## Small molecules in fasting serum of children with obesity measured by GC-MS

Fasting blood serum was collected from children with obesity, some carrying rare heterozygous variants in leptin-melanocortin pathway or glutamate receptor genes and some without. The samples were deproteinized, then derivatized by methoximation and silylation before gas chromatography–mass spectrometry. This approach captures small polar metabolites such as amino acids, organic acids, sugars and free fatty acids. Here all children are pooled together.

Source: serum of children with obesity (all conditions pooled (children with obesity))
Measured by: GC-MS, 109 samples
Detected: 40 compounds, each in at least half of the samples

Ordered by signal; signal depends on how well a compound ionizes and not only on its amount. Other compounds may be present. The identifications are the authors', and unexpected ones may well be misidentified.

Lactic acid
Valine
Alanine
Urea
Pyroglutamic acid
Proline
Glycine
Oxalic acid
Palmitic acid
Glycerol
Phosphoric acid
Cholesterol
Isoleucine
Leucine
Serine
Phenylalanine
Elaidic acid
Threonine
Stearic acid
2-Aminoisobutyric acid
3-Hydroxybutyric acid
Pyruvic acid
myo-Inositol
Linoleic acid
Glutamic acid
3,4-Dihydroxyphenylglycol
Methionine
2-Oxoisocaproic acid
4-Hydroxyproline
Aspartic acid
FA 18:1
Palmitoleic acid
2-Hydroxybutyric acid
Tartaric acid
Citric acid
Fumaric acid
Threonic acid
Glycolic acid
Indole-3-acetic acid
Succinic acid

Lactic acid, valine, alanine and urea lead the list, as expected for circulating serum, alongside free fatty acids, cholesterol and the ketone body 3-hydroxybutyric acid. Pyroglutamic acid forms partly from glutamine and glutamate during GC-MS derivatization, so its level may not reflect the native serum.